== non-specific serine/threonine protein kinase (oxsr1a), Danio rerio ==

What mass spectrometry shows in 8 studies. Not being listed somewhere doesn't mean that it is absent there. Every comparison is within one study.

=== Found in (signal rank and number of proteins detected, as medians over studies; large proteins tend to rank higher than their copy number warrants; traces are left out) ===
  PAC2 cells — rank 700 of 6400 (1 study)
  sperm — rank 1100 of 4700 (1 study)
  atrium — rank 1200 of 5300 (1 study)
  ventricle — rank 1300 of 5000 (1 study)
  eye — rank 1100 of 2700 (1 study)
  larval trunk — rank 1600 of 5700 (1 study)
  endothelial cells — rank 980 of 2000 (1 study)
  liver — rank 1800 of 5200 (1 study)
  embryo — rank 2300 of 3800 (1 study)